## At1g68680 (At1g68680) in Arabidopsis thaliana

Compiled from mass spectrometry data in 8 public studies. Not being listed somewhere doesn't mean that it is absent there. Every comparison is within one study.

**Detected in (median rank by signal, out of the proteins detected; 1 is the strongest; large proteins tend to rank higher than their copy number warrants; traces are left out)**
- seed: no. 2400 of 7800 (1 study)
- root: no. 3200 of 7600 (3 studies, 2100 to 3900)
- cell suspension culture: no. 3200 of 4800 (1 study)

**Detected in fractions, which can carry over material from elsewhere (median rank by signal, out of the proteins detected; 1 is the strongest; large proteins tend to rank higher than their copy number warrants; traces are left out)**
- cell suspension culture, soluble fraction: no. 1200 of 6000 (1 study)

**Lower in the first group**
- Arabidopsis thaliana Col-0 plants; carbon starvation vs control with carbon: 1.6-fold (n=4)
- Arabidopsis thaliana Col-0 plants; nitrogen starvation vs control with nitrogen: 1.9-fold (n=4)
- Arabidopsis thaliana plants; carbon starvation vs control with carbon, in atg7 knockout: 2.3-fold (n=4)
- Arabidopsis thaliana plants; nitrogen starvation vs control with nitrogen, in atg7 knockout: 1.7-fold (n=4)
- Arabidopsis thaliana plants; carbon starvation vs control with carbon, in atg8 nine-gene mutant: 1.6-fold (n=4)

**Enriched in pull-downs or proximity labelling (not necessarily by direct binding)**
- streptavidin pull-downs of mitochondria from Arabidopsis thaliana root cell cultures; MTF BirA mitochondrial pull-down vs wild-type control pull-down: 2.1-fold (n=3)